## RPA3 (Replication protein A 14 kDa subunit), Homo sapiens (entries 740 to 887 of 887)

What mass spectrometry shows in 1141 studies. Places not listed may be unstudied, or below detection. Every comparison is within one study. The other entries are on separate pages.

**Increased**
day 6 vs day 0 of neuronal differentiation — H9 human embryonic stem cells differentiating into induced neurons by NGN2 induction — 2.4-fold (n=2); this study has 3 more such comparisons
iPSC 201B7 vs parental dermal fibroblasts — human induced pluripotent stem cells 201B7 vs human dermal fibroblasts HDF1388 in culture — 2.4-fold (n=3)
JC polyomavirus infection (day 14) vs mock infection — small extracellular vesicles from the supernatant of human iPSC-derived astrocytes — 3-fold (n=4)
JC polyomavirus infection (day 21) vs mock infection — small extracellular vesicles from the supernatant of human iPSC-derived astrocytes — 4.1-fold (n=4)
JC polyomavirus infection (day 28) vs mock infection — small extracellular vesicles from the supernatant of human iPSC-derived astrocytes — 3.5-fold (n=4)
long-term estrogen-deprived (LTED) cells in their own estrogen-free medium vs parental cells in normal medium — human MCF7 breast cancer cells — 1.7-fold (n=3)
long-term estrogen deprivation vs parental regular medium — human MCF7 breast cancer cells — 1.7-fold (n=3)
MDA-MB-231 triple-negative breast cancer cells vs non-tumorigenic MCF-10A cells — human MDA-MB-231 breast cancer cells vs human MCF-10A breast epithelial cells — 1.6-fold (n=9)
day 21 neural stem cells vs day 0 iPSCs — 3D neural stem cell spheroids derived from human SBAD2 iPSCs by neural induction vs human SBAD2 induced pluripotent stem cells — 1.7-fold (n=5)
pancreatoblastoma vs normal — formalin-fixed paraffin-embedded pancreas tissue from people — 1.9-fold (n=9)
5 uM brequinar (7 days) vs DMSO — human PaTu-8902 pancreatic cancer cells — 1.9-fold (n=3)
palbociclib alone (enlarged) vs palbociclib plus Torin1 for 6 days — human RPE1 cells arrested in G1 with palbociclib — 1.3-fold (n=3)
7 days after wounding vs 1 day after wounding — full-thickness skin biopsies from leg wounds of healthy older adults — 1.4-fold (n=14)
periprosthetic joint infection vs non-infectious arthroplasty failure — sonicate fluid from arthroplasty components removed at revision surgery from people — 1.9-fold (n=24)
DON plus prostratin vs untreated — human U937 promonocytic cells — 1.3-fold (n=3)

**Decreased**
6 Gy irradiation (48 h) vs untreated, in PBRM1 knockout cells — human 1BR3-hTERT immortalized fibroblasts — 1.6-fold (n=2)
4 Gy ionizing radiation vs unirradiated, both control siRNA — human A549 lung carcinoma cells — 1.6-fold (n=3)
EBV infection (2 days) vs uninfected — primary B cells isolated from human peripheral blood and cultured — 1.4-fold (n=3)
EBV infection (14 days) vs uninfected — primary B cells isolated from human peripheral blood and cultured — 1.3-fold (n=3)
adipogenic differentiation (14 days) vs undifferentiated — human bone marrow-derived mesenchymal stromal cells expanded in culture — 3.1-fold (n=5)
myr-BRC4 (5 µM, 24 h) vs untreated — human BxPC-3 pancreatic carcinoma cells — 5-fold (n=3)
96 h after BCR stimulation vs before stimulation — primary chronic lymphocytic leukemia B cells from peripheral blood of patients, cultured ex vivo — 1.7-fold (n=6)
cortical organoids (BrainPhys medium) vs undifferentiated iPSCs — 10-week cortical organoids differentiated from human induced pluripotent stem cells vs human induced pluripotent stem cells (UCLiOO017-A-1 line) — 2.5-fold (n=3)
14 days of differentiation (PBS) vs undifferentiated — human neural stem cells differentiated in culture for 14 days vs human neural stem cells in culture — 1.5-fold (n=3)
HSV-1 infection 36 h vs 0 h — human gingival fibroblasts cultured in vitro — 1.5-fold (n=3)
HSV-1 infection 48 h vs 0 h — human gingival fibroblasts cultured in vitro — 1.6-fold (n=3)
HSV-1 infection 72 h vs 0 h — human gingival fibroblasts cultured in vitro — 1.7-fold (n=3)
day 12 of hepatogenic differentiation vs day 0 undifferentiated — human induced pluripotent stem cells undergoing hepatogenic differentiation — 1.6-fold (n=4)
day 12 of HC3X differentiation vs day 0 undifferentiated — human induced pluripotent stem cells undergoing hepatogenic differentiation — 2.9-fold (n=4)
day 20 of HC3X differentiation vs day 0 undifferentiated — human induced pluripotent stem cells undergoing hepatogenic differentiation — 2.2-fold (n=4)
narciclasine (24 h) vs DMSO — human HMC3 microglial cells — 2-fold (n=3)
replicative senescent vs proliferative — NP-40-soluble fraction of human IMR90 lung fibroblasts — 1.8-fold (n=4)
replicative senescent vs proliferative, both ATP-supplemented — NP-40-soluble fraction of human IMR90 lung fibroblasts — 1.6-fold (n=4)
replicative senescent vs proliferative — total lysate of human IMR90 lung fibroblasts — 1.6-fold (n=4)
serum starvation (0.01% FBS, 1 day) vs complete medium — proliferative early-passage human IMR90 lung fibroblasts — 2.2-fold (n=3)
Ngn2-induced neurons (18 days) vs hiPSCs — human hiPSC-derived Ngn2-induced neurons vs human hiPSCs — 4.9-fold (n=2)
9 days of differentiation vs undifferentiated iPSCs — human iPSC-derived NGN2-induced glial-free excitatory neurons (igNeurons) differentiated from iPSCs — 2-fold (n=3)
day 15 vs day 9 of differentiation — human iPSC-derived NGN2-induced glial-free excitatory neurons (igNeurons) differentiated from iPSCs — 1.8-fold (n=3)
day 40 neurons vs undifferentiated iPSCs — human iPSC-derived NGN2-induced glial-free excitatory neurons (igNeurons) differentiated from iPSCs — 3.7-fold (n=3)
day 7 of neuronal induction vs undifferentiated iPSCs — human iPSC-derived cells carrying doxycycline-inducible NGN2, cultured feeder-free — 1.5-fold (n=3)
day 14 of neuronal induction vs undifferentiated iPSCs — human iPSC-derived cells carrying doxycycline-inducible NGN2, cultured feeder-free — 1.6-fold (n=3)
day 60 vs day 5 of maturation, wild type — human iPSC-derived cardiomyocytes — 2.4-fold (n=3)
day 60 vs day 5 of maturation, cTnC D65A mutant — human iPSC-derived cardiomyocytes — 3-fold (n=3)
iPSC-derived endothelial cells (day 21) vs undifferentiated iPSCs — human iPSC-derived endothelial cells vs human induced pluripotent stem cells — 3-fold (n=3)
day 7 of neuronal differentiation vs undifferentiated iPSCs — human KOLF2.1J iPSCs differentiated into neurons in culture — 2.6-fold (n=5)
day 10 of neuronal differentiation vs undifferentiated iPSCs — human KOLF2.1J iPSCs differentiated into neurons in culture — 2.8-fold (n=5)
day 14 of neuronal differentiation vs undifferentiated iPSCs — human KOLF2.1J iPSCs differentiated into neurons in culture — 3-fold (n=5)
day 21 of neuronal differentiation vs undifferentiated iPSCs — human KOLF2.1J iPSCs differentiated into neurons in culture — 2.6-fold (n=5)
day 28 of neuronal differentiation vs undifferentiated iPSCs — human KOLF2.1J iPSCs differentiated into neurons in culture — 3.4-fold (n=5)
day 5 vs day 0 of doxycycline-induced NGN3 differentiation — human NGN3-inducible iPSC-derived neurons (NGN3m line) differentiated in culture — 1.8-fold (n=3)
day 5 vs day 3 of doxycycline-induced NGN3 differentiation — human NGN3-inducible iPSC-derived neurons (NGN3m line) differentiated in culture — 1.8-fold (n=3)
day 4 of differentiation vs day 0 iPSCs — human Ff-I01 iPSCs differentiated into hepatocyte-like cells in 2D culture — 1.5-fold (n=2)
day 7 of differentiation vs day 0 iPSCs — human Ff-I01 iPSCs differentiated into hepatocyte-like cells in 2D culture — 1.7-fold (n=3)
day 9 of differentiation vs day 0 iPSCs — human Ff-I01 iPSCs differentiated into hepatocyte-like cells in 2D culture — 1.5-fold (n=3)
day 11 of differentiation vs day 0 iPSCs — human Ff-I01 iPSCs differentiated into hepatocyte-like cells in 2D culture — 1.9-fold (n=3); this study has 3 more such comparisons
basal-out suspension culture vs Matrigel culture, both in differentiation medium for 6 days — human jejunal enteroids derived from adult stem cells — 3.2-fold (n=4)
apical-out suspension culture vs Matrigel culture, both in differentiation medium for 6 days — human jejunal enteroids derived from adult stem cells — 6.9-fold (n=4)
10 nM R1881 vs ethanol vehicle — human LNCaP cells grown in charcoal-stripped serum medium — 1.6-fold (n=3)
day 15 of differentiation vs day 0, wild type — human LUHMES cells differentiated towards neurons in culture — 1.7-fold (n=3)
M1 macrophages vs monocytes — monocyte-derived myeloid cells from healthy human blood donors vs monocytes from healthy human blood donors — 2.8-fold (n=3)
M2 macrophages vs monocytes — monocyte-derived myeloid cells from healthy human blood donors vs monocytes from healthy human blood donors — 2.8-fold (n=3)
doxycycline-induced expanded PABPN1 (Ala16) vs vehicle — insoluble fraction of human MB135 myoblasts with inducible PABPN1 Ala16 — 3.5-fold (n=3)
palbociclib (7 days) vs DMSO, in serum-containing medium — human MDA-MB-231 breast cancer cells — 2-fold (n=2)
palbociclib (7 days) vs DMSO, serum-free medium for the last 24 h — human MDA-MB-231 breast cancer cells — 1.6-fold (n=3)
day 10 vs day 1 of differentiation, with IGF1 — primary human myotubes differentiated in culture from skeletal muscle myoblasts in serum-free medium — 2.3-fold (n=4)
neural progenitor cells vs pluripotent stem cells — neural progenitor cells differentiated from human induced pluripotent stem cells vs human induced pluripotent stem cells — 2.7-fold (n=6)
day 59 duct-like organoids vs day 13 pancreatic progenitors — pancreatic cells differentiated in vitro from human embryonic stem cell line HUES8 — 1.4-fold (n=3)
day 18 vs day 0 of neuronal induction, 2D culture — human ReNcell neural stem cells differentiated into neurons — 1.6-fold (n=2)
day 8 vs day 0 of neuronal induction, 3D culture — human ReNcell neural stem cells differentiated into neurons — 1.4-fold (n=2)
day 18 vs day 0 of neuronal induction, 3D culture — human ReNcell neural stem cells differentiated into neurons — 1.7-fold (n=2)
retinoic acid then retinoic acid plus TPA in 10% FBS for 6 days vs undifferentiated — human SH-SY5Y neuroblastoma cells — 1.7-fold (n=3)
differentiation for 10 days vs undifferentiated, wild type — human SH-SY5Y neuroblastoma cells — 1.6-fold (n=3)
FB23-2 (8 µM, 24 h) vs DMSO — patient-derived SU-DIPGXIII diffuse midline glioma cells — 2.4-fold (n=3)
Sertoli cell only syndrome vs obstructive azoospermia with normal spermatogenesis — formalin-fixed paraffin-embedded testis biopsies from men with azoospermia — 1.8-fold (n=9)
H2O2 (5 min) vs untreated — chromatin fraction of human U2OS cells — 1.6-fold (n=4)
TBXT-inhibiting DARPin D4 vs control DARPin E3_5, both with non-targeting sgRNA — human UM-Chor1 chordoma cells expressing Cas9 — 1.5-fold (n=3)

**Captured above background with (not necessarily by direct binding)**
ARNTL pull-down vs IgG, enzalutamide-resistant 42D cells — RIME pull-downs from human 42D enzalutamide-resistant prostate cancer cells — 5.1-fold (n=4)
NCAP-GFP-His pull-down vs GFP-His alone, both after 100 µM arsenite for 1 h — anti-His pull-downs from human A549 lung carcinoma cells transfected with GFP-His-tagged constructs — quantified only in NCAP, arsenite (n=3)
BirA*-TLK2 pull-down vs BirA* alone — streptavidin pull-downs of biotinylated proteins from human AD-293 cells transiently expressing BirA* fusions, grown with biotin — 2.1-fold (n=9)
ADAR1 p150 EAA mutant bait vs GFP control bait, no interferon — tagged-bait pull-downs from human Flp-In T-REx 293 cells — 2.8-fold (n=3)
IQGAP3 promoter region 1 DNA pull-down vs control pull-down — biotinylated DNA pull-downs from nuclear extracts of human glioblastoma stem cells — 11-fold (n=2)
IQGAP3 promoter region 2 DNA pull-down vs control pull-down — biotinylated DNA pull-downs from nuclear extracts of human glioblastoma stem cells — 10-fold (n=2)
base-edited endogenous p53-BirA* fusion vs uncut T2A-BirA* cells (no guide RNA) — streptavidin pull-downs from human HCT116 cells — 2.8-fold (n=3)
wild-type Sec61b pull-down with ER stress-inducing drug vs control pull-down — Sec61b pull-downs from human HEK293 cells — 3.4-fold (n=2)
Myc-DTX2 pull-down vs empty vector — anti-Myc pull-downs from human HEK293 cells — quantified only in DTX2 (n=3)
GFP-FIP200 pull-down vs GFP alone, complete medium — GFP-Trap pull-downs from doxycycline-induced human Flp-In T-REx 293 cells — 48-fold (n=3)
GFP-FIP200 pull-down vs GFP alone, EBSS starvation for 2 h — GFP-Trap pull-downs from doxycycline-induced human Flp-In T-REx 293 cells — 200-fold (n=3)
BioID2-RPA3 pull-down vs parental cells without bait, untreated — streptavidin pull-downs of biotinylated proteins from human HEK293 Flp-In T-REx cells — quantified only in RPA3 untreated (n=3)
MTS-APEX2 labelling pull-down vs negative control — streptavidin pull-downs of biotin-labelled proteins from human HEK293 cells expressing mitochondrial matrix-targeted APEX2 — quantified only in MTS-APEX2 (n=3)
Flag-ZUP1 wild type pull-down vs empty vector pull-down — anti-Flag pull-downs from human HEK293 cells — quantified only in ZUP1 WT (n=4)
Flag-ZUP1 CA mutant pull-down vs empty vector pull-down — anti-Flag pull-downs from human HEK293 cells — quantified only in ZUP1 CA (n=4)
hydroxylamine-treated (S-palmitoylated protein enrichment) vs no hydroxylamine control — acyl-biotin exchange streptavidin pull-downs from human HEK293 cells — 6.8-fold (n=4)
N-terminal BirA-PAX3-FOXO1 proximity labelling vs BirA alone — streptavidin pull-downs of biotinylated proteins from human HEK293T cells — 3-fold (n=4)
C-terminal BirA-PAX3-FOXO1 proximity labelling vs BirA alone — streptavidin pull-downs of biotinylated proteins from human HEK293T cells — 2.9-fold (n=4)
GFP-TRIB2 pull-down vs GFP alone — anti-GFP pull-downs from human HEK293T cells transiently expressing GFP-fusion proteins — 8.9-fold (n=3)
YnPal probe vs palmitic acid control — NeutrAvidin pull-downs of clicked lipid-probe-labelled proteins from human HEK293T cells — quantified only in YnPal wild type (n=2)
nucleosome pull-down vs empty beads — streptavidin-bead pull-downs from human HEK293T cell lysate — 40-fold (n=3)
chromatosome (unmodified H1.2) pull-down vs empty beads — streptavidin-bead pull-downs from human HEK293T cell lysate — 38-fold (n=3)
Vn-IRGQ-Vc-GABARAPL2 pull-down vs VnVc control pull-down, both under EBSS starvation with bafilomycin A1 for the bait only — anti-GFP pull-downs from human HEK293T cells expressing Vn-IRGQ and Vc-GABARAPL2 vs anti-GFP pull-downs from human HEK293T cells expressing VnVc-ORF control — 12-fold (n=3, technical repeats)
MCP-VP16x2-BEL1 pull-down vs unfused MCP pull-down — anti-FLAG pull-downs from human HEK293T cells expressing dCas9 and a CXCR4-targeting gRNA — 2.2-fold (n=4)
single-stranded DNA oligomer 033 pull-down vs beads only — lysates of interferon-treated, differentiated HBV-replicating HepG2H1.3 cells, pulled down with streptavidin beads — 190-fold (n=4)
single-stranded DNA oligomer 034 pull-down vs beads only — lysates of interferon-treated, differentiated HBV-replicating HepG2H1.3 cells, pulled down with streptavidin beads — 250-fold (n=4)
single-stranded DNA oligomer 035 pull-down vs beads only — lysates of interferon-treated, differentiated HBV-replicating HepG2H1.3 cells, pulled down with streptavidin beads — 120-fold (n=4)
double-stranded DNA oligomer 033 pull-down vs beads only — lysates of interferon-treated, differentiated HBV-replicating HepG2H1.3 cells, pulled down with streptavidin beads — 59-fold (n=4)
HA-tagged VCP pull-down vs empty-vector control pull-down, mock-infected — anti-HA pull-downs from human Huh7.5 hepatoma cells — quantified only in VCP mock (n=5)
FLAG-TAZ S89A pull-down vs GFP control pull-down — anti-FLAG pull-downs from human umbilical vein endothelial cells (HUVECs) transduced with adenovirus — 8.5-fold (n=3)
FLAG-YAP S127A pull-down vs GFP control pull-down — anti-FLAG pull-downs from human umbilical vein endothelial cells (HUVECs) transduced with adenovirus — 8.2-fold (n=3)
PCAT19 antisense oligonucleotide pull-down vs scrambled oligonucleotide control — antisense-oligonucleotide pull-downs from UV-crosslinked human umbilical vein endothelial cell (HUVEC) lysate — 3.9-fold (n=6)
AS25 monobody pull-down vs HA4 Y87A control monobody pull-down — streptavidin pull-downs with biotinylated monobodies from human K562 cell lysate — quantified only in AS25 (n=3)
ARNTL pull-down vs IgG, cells in FBS — RIME pull-downs from human LNCaP prostate cancer cells — 4.8-fold (n=4)
ARNTL pull-down vs IgG, cells treated with enzalutamide for 48 h — RIME pull-downs from human LNCaP prostate cancer cells — 3.5-fold (n=4)
RPA2 bait pull-down vs no-bait control, both etoposide-treated — anti-FLAG pull-downs from human MDA-MB-231 cells — 4500-fold (n=3)
JUN IP in DMSO-treated cells vs JUN IP in JUN-knockout cells — anti-JUN immunoprecipitates from nuclear extracts of human SAOS-2 cells — quantified only in DMSO IP (n=4)
anti-phospho-STAT3 (Y705) pull-down vs IgG control pull-down, scrambled siRNA — pull-downs from human primary CD4+ T cells differentiated in culture into Th17 cells — quantified only in Scrambled pSTAT3 (n=4)
TurboID-RPA2 with blue light vs TurboID-mCherry-Cry2 with blue light — streptavidin pull-downs of biotinylated proteins from human U-2 OS cells expressing TurboID-RPA2-mCherry-Cry2 vs streptavidin pull-downs of biotinylated proteins from human U-2 OS cells expressing TurboID-mCherry-Cry2 — 21-fold (n=6, technical repeats)
TurboID-RPA2 dark vs TurboID-mCherry-Cry2 control — streptavidin pull-downs of biotinylated proteins from human U-2 OS cells expressing TurboID-RPA2-mCherry-Cry2 vs streptavidin pull-downs of biotinylated proteins from human U-2 OS cells expressing TurboID-mCherry-Cry2 — 19-fold (n=6, technical repeats)
GFP-TPX2 pull-down vs GFP alone — anti-GFP pull-downs from human U2OS cells — 2.3-fold (n=3)
TurboID-TAp53β pull-down vs TurboID alone — streptavidin pull-downs from human U2OS Flp-In T-REx cells expressing TurboID fusions, induced with tetracycline for 24 h — 6.6-fold (n=3)
TurboID-TAp53γ pull-down vs TurboID alone — streptavidin pull-downs from human U2OS Flp-In T-REx cells expressing TurboID fusions, induced with tetracycline for 24 h — 4.3-fold (n=3)
TurboID-Δ133p53α pull-down vs TurboID alone — streptavidin pull-downs from human U2OS Flp-In T-REx cells expressing TurboID fusions, induced with tetracycline for 24 h — 3.9-fold (n=3)
TurboID-Δ133p53β pull-down vs TurboID alone — streptavidin pull-downs from human U2OS Flp-In T-REx cells expressing TurboID fusions, induced with tetracycline for 24 h — 2.5-fold (n=3)
TurboID-Δ40p53α pull-down vs TurboID alone — streptavidin pull-downs from human U2OS Flp-In T-REx cells expressing TurboID fusions, induced with tetracycline for 24 h — 15-fold (n=3)
RPA70 pull-down vs IgG control — anti-RPA70 immunoprecipitates from FACS-sorted G1-phase human U-2 OS FUCCI cells vs anti-IgG control immunoprecipitates from FACS-sorted G1-phase human U-2 OS FUCCI cells — quantified only in RPA70 IP (n=4)
AR pull-down vs normal rabbit serum control pull-down, both with DHT for 2 h — RIME chromatin pull-downs from human VCaP cells — quantified only in AR DMSO DHT (n=3)

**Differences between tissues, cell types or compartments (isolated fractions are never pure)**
embryonal carcinoma cells vs foreskin fibroblasts — Homo sapiens — 1.9-fold higher (n=3)
blood outgrowth endothelial cells vs umbilical vein endothelial cells, both untreated — Homo sapiens — 1.6-fold lower (n=3)
nucleus vs cytosol, resting cells — Homo sapiens CD4+ T cells — 2.2-fold lower (n=3)
membrane/organelle fraction vs cytosol, resting cells — Homo sapiens CD4+ T cells — 1.9-fold lower (n=3)
embryonic stem cells vs foreskin fibroblasts — Homo sapiens — 3.8-fold higher (n=3)
foreskin fibroblasts vs H9 embryonic stem cells — Homo sapiens — 1.5-fold lower (n=3)
foreskin fibroblasts vs HS980 embryonic stem cells — Homo sapiens — 1.9-fold lower (n=3)
immortalized HCMEC/D3 cells vs primary HBMVEC — Homo sapiens — 1.7-fold higher (n=3)
HCT116 vs HCT15 cells, both with BSA vehicle — Homo sapiens — 1.9-fold higher (n=6)
HepG2 cells vs PH5CH hepatocytes — Homo sapiens — 1.6-fold lower (n=3)
HUVECs vs iPSCs — Homo sapiens — 2.3-fold lower (n=3)
KURAMOCHI vs OVSAHO cells — Homo sapiens — 2.1-fold higher (n=6)
KURAMOCHI vs NIHOVCAR3 cells — Homo sapiens — 3.5-fold higher (n=6)
KURAMOCHI vs CAOV3 cells — Homo sapiens — 1.8-fold higher (n=6)
MCF-7 vs HEK293 cells — Homo sapiens — 1.6-fold lower (n=3)
nucleus vs whole cell input — human neural stem cells — 2.8-fold higher (n=4)
nucleus vs cytosol — human neural stem cells — 2.7-fold higher (n=4)
hSYN1::dTomato+ neurons vs SOX2::EGFP+ progenitors at day 40 — Homo sapiens — 2.1-fold lower (n=3)
hSYN1::dTomato+ neurons vs SOX2::EGFP+ progenitors at day 60 — Homo sapiens — 1.6-fold lower (n=3)
hSYN1::dTomato+ neurons vs SOX2::EGFP+ progenitors at day 90 — Homo sapiens — 1.3-fold lower (n=3)
hSYN1::dTomato+ neurons vs SOX2::EGFP+ progenitors at day 120 — Homo sapiens — 1.4-fold lower (n=3)
SCC-25 cells vs HSC-6 cells — Homo sapiens — 1.5-fold higher (n=3)
fibroblast-like synoviocytes vs mesenchymal stromal cells — Homo sapiens — 1.8-fold higher (n=5)
whole adipose tissue vs stromal vascular fraction — Homo sapiens — 2.1-fold lower (n=7)